== Annexin (ANXA11), Equus caballus ==

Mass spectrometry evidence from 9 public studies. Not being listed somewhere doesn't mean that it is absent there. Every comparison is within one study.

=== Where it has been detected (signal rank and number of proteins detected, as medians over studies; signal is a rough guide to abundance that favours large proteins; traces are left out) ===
* deep digital flexor tendon [no. 320 of 3900 (1 study)]
* superficial digital flexor tendon [no. 360 of 4600 (1 study)]
* common digital extensor tendon [no. 370 of 3800 (1 study)]
* myofibroblasts [no. 350 of 3200 (1 study)]
* articular cartilage [no. 430 of 3000 (1 study)]
* right ventricle [no. 610 of 4600 (1 study)]
* left ventricle [no. 660 of 4500 (1 study)]
* endometrium [no. 470 of 2000 (1 study)]
* dental pulp [no. 410 of 880 (1 study)]
* seminal plasma [no. 340 of 550 (1 study)]
* right atrium [no. 1000 of 3900 (2 studies, 610 to 1500)]
* left atrium [no. 970 of 3100 (3 studies, 560 to 1400)]